rpl24 – Large ribosomal subunit protein uL24c, Phaeodactylum tricornutum

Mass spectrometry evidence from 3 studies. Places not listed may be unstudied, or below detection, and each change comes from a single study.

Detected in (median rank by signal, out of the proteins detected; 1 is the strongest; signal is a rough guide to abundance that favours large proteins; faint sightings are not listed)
  cultured cells | no. 350 of 3800 (3 studies, 260 to 1600)
  cultured cells (Phaeodactylum tricornutum with Rhodophyticola sp.) | no. 1400 of 4600 (1 study)
  cultured cells (Phaeodactylum tricornutum with Marinobacter sp.) | no. 1400 of 4300 (1 study)

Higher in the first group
  cultured Phaeodactylum tricornutum cells | nitrogen starvation (no nitrate) vs nitrogen-rich medium, 7 days | 1.9x (n=3)

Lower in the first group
  Phaeodactylum tricornutum cells acclimated to medium light (200 umol photons m-2 s-1) | CpFTSY knockout vs wild type, both acclimated to medium light | 2.4x (n=5)